# Protein content of mouse J774A.1 macrophages cultured with and without manganese dioxide particles

J774A.1 is a mouse macrophage cell line often used to study how phagocytes handle inhaled or ingested particles. Here the cells were grown either as controls or with manganese dioxide, a metal oxide widely used in batteries. Exposure was either a single 24-hour dose followed by five days of recovery, or daily doses over four days. The samples from all these conditions are pooled here to show which proteins the cells contain.

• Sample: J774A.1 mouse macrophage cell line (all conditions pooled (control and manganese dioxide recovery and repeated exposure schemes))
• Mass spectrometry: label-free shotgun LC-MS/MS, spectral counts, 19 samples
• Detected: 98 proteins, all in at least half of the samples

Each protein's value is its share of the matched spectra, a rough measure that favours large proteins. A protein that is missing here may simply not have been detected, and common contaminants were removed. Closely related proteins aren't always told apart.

Plectin (Plec): 3.7%; Filamin-A (Flna): 2.1%; Myosin-9 (Myh9): 2.1%; Talin-1 (Tln1): 1.7%; Vimentin (Vim): 1.5%; Cytoplasmic dynein 1 heavy chain 1 (Dync1h1): 1.5%; Clathrin heavy chain 1 (Cltc): 1.3%; Pyruvate kinase PKM (Pkm): 1.3%; Heat shock cognate 71 kDa protein (Hspa8): 1.2%.
Prelamin-A/C (Lmna): 1.2%; Ras GTPase-activating-like protein IQGAP1 (Iqgap1): 1.1%; Endoplasmic reticulum chaperone BiP (Hspa5): 1.1%; Phosphoglycerate kinase 1 (Pgk1): 1%; 60 kDa heat shock protein, mitochondrial (Hspd1): 1%; Plastin-2 (Lcp1): 1%; Fructose-bisphosphate aldolase A (Aldoa): 1%; Elongation factor 2 (Eef2): 0.93%; ADP/ATP translocase 2 (Slc25a5): 0.93%.
Endoplasmin (Hsp90b1): 0.93%; Moesin (Msn): 0.89%; Annexin A1 (Anxa1): 0.82%; Annexin A5 (Anxa5): 0.75%; Heat shock protein HSP 90-beta (Hsp90ab1): 0.71%; Elongation factor 1-alpha 1 (Eef1a1): 0.7%; Staphylococcal nuclease domain-containing protein 1 (Snd1): 0.68%; Actin, cytoplasmic 1 (Actb): 0.68%; Tubulin alpha-1B chain (Tuba1b): 0.68%.
Glyceraldehyde-3-phosphate dehydrogenase (Gapdh): 0.66%; ATP synthase F(1) complex subunit alpha, mitochondrial (Atp5f1a): 0.65%; Nucleolin (Ncl): 0.62%; Tubulin beta-5 chain (Tubb5): 0.61%; T-complex protein 1 subunit delta (Cct4): 0.6%; Stress-70 protein, mitochondrial (Hspa9): 0.59%; Transketolase (Tkt): 0.59%; T-complex protein 1 subunit gamma (Cct3): 0.57%; T-complex protein 1 subunit eta (Cct7): 0.57%.
Protein disulfide-isomerase A3 (Pdia3): 0.56%; Annexin A2 (Anxa2): 0.56%; Peroxiredoxin-1 (Prdx1): 0.56%; Hexokinase-3 (Hk3): 0.53%; Adenylyl cyclase-associated protein 1 (Cap1): 0.53%; Alpha-enolase (Eno1): 0.53%; V-type proton ATPase subunit B, brain isoform (Atp6v1b2): 0.52%; Transgelin-2 (Tagln2): 0.52%; Annexin A4 (Anxa4): 0.52%.
Small ribosomal subunit protein uS3 (Rps3): 0.52%; ATP synthase F(1) complex catalytic subunit beta, mitochondrial (Atp5f1b): 0.51%; Glucose-6-phosphate 1-dehydrogenase X (G6pdx): 0.5%; Fatty acid synthase (Fasn): 0.49%; Transitional endoplasmic reticulum ATPase (Vcp): 0.49%; Protein disulfide-isomerase (P4hb): 0.49%; Ubiquitin-like modifier-activating enzyme 1 (Uba1): 0.48%; Serine/threonine-protein phosphatase 2A 65 kDa regulatory subunit A alpha isoform (Ppp2r1a): 0.48%; Ornithine aminotransferase, mitochondrial (Oat): 0.47%.
Bifunctional glutamate/proline--tRNA ligase (Eprs1): 0.46%; Gelsolin (Gsn): 0.45%; Protein disulfide-isomerase A6 (Pdia6): 0.44%; L-lactate dehydrogenase A chain (Ldha): 0.44%; Ribosome-binding protein 1 (Rrbp1): 0.44%; Malate dehydrogenase, mitochondrial (Mdh2): 0.43%; Prohibitin 1 (Phb1): 0.43%; Aspartate aminotransferase, mitochondrial (Got2): 0.43%; Serine hydroxymethyltransferase, mitochondrial (Shmt2): 0.42%.
Aldehyde dehydrogenase, mitochondrial (Aldh2): 0.42%; Actin-related protein 3 (Actr3): 0.42%; MICOS complex subunit Mic60 (Immt): 0.42%; Sodium/potassium-transporting ATPase subunit alpha-1 (Atp1a1): 0.42%; Arginine--tRNA ligase, cytoplasmic (Rars1): 0.41%; T-complex protein 1 subunit theta (Cct8): 0.4%; Valine--tRNA ligase (Vars1): 0.4%; Transaldolase (Taldo1): 0.4%; Glutamate dehydrogenase 1, mitochondrial (Glud1): 0.4%.
Aspartate aminotransferase, cytoplasmic (Got1): 0.39%; Triosephosphate isomerase (Tpi1): 0.39%; Probable ATP-dependent RNA helicase DDX5 (Ddx5): 0.38%; Heterogeneous nuclear ribonucleoprotein M (Hnrnpm): 0.38%; T-complex protein 1 subunit alpha (Tcp1): 0.36%; T-complex protein 1 subunit epsilon (Cct5): 0.36%; Bifunctional purine biosynthesis protein ATIC (Atic): 0.35%; Cathepsin D (Ctsd): 0.35%; Brain acid soluble protein 1 (Basp1): 0.35%.
Major vault protein (Mvp): 0.34%; Adenosylhomocysteinase (Ahcy): 0.34%; Cathepsin B (Ctsb): 0.33%; Annexin A3 (Anxa3): 0.33%; Nestin (Nes): 0.33%; Chloride intracellular channel protein 1 (Clic1): 0.32%; Coronin-1A (Coro1a): 0.32%; Serine--tRNA ligase, cytoplasmic (Sars1): 0.32%; Sarcoplasmic/endoplasmic reticulum calcium ATPase 2 (Atp2a2): 0.32%.
Dynamin-2 (Dnm2): 0.32%; ATP-dependent 6-phosphofructokinase, platelet type (Pfkp): 0.31%; Ras-related protein Rab-7a (Rab7a): 0.31%; 14-3-3 protein epsilon (Ywhae): 0.31%; Heterogeneous nuclear ribonucleoprotein K (Hnrnpk): 0.3%; Eukaryotic initiation factor 4A-I (Eif4a1): 0.29%; Fermitin family homolog 3 (Fermt3): 0.29%; ATP-dependent RNA helicase A (Dhx9): 0.28%.

Values are each protein's share of all spectral counts in the pooled samples, not absolute amounts. Cytoskeletal and adhesion proteins lead the list, among them the giants plectin, filamin A, non-muscle myosin-9 and talin-1, followed by vimentin. Spectral counting gives more counts to long proteins, so these giants may rank higher than their molar amounts would justify. Myeloid markers such as plastin-2 and hexokinase-3 sit alongside glycolytic enzymes, chaperones and annexins, consistent with a phagocytic myeloid cell line.